## Danio rerio Histone-arginine methyltransferase CARM1 (carm1)

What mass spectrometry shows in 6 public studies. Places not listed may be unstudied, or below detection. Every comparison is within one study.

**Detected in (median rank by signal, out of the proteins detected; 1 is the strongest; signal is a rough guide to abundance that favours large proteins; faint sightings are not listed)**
larval trunk [no. 1500 of 5700 (1 study)]
embryo [no. 1500 of 5700 (2 studies, 1100 to 2000)]
larva [no. 2000 of 6000 (1 study)]
PAC2 cells [no. 3000 of 6400 (1 study)]
atrium [no. 3100 of 5300 (1 study)]
ventricle [no. 3100 of 5000 (1 study)]

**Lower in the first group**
day 28 (late stationary phase) vs day 4 (early exponential phase) [zebrafish PAC2 embryonic cell line cultured cells]: 1.5× (n=3)